## Probable transcriptional regulator (PA14_21970) in Pseudomonas aeruginosa [A0A0H2ZDY2]

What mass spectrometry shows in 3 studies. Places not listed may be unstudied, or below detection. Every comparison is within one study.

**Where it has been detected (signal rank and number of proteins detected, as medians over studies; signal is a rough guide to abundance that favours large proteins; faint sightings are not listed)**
* pellicle biofilm | #1300 of 1800 (1 study)
* cultured cells | #1800 of 2800 (1 study)

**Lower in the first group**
* Pseudomonas aeruginosa UCBPP-PA14 cells in MOPS minimal medium | nutrient-replete growth vs 48 h nitrogen starvation | 14× (n=4)